Trypanosoma cruzi Tc00.1047053506933.20, Ribonucleoside-diphosphate reductase [Q4DCB6]

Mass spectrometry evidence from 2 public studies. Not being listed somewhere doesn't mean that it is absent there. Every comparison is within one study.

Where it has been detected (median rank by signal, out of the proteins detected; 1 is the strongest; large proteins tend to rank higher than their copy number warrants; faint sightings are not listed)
• amastigotes | rank 550 of 4700 (1 study)
• epimastigotes | rank 870 of 7500 (1 study)
• trypomastigotes | rank 890 of 3400 (1 study)
• cultured cells | rank 890 of 1900 (1 study)
• cultured cells | rank 920 of 1900 (1 study)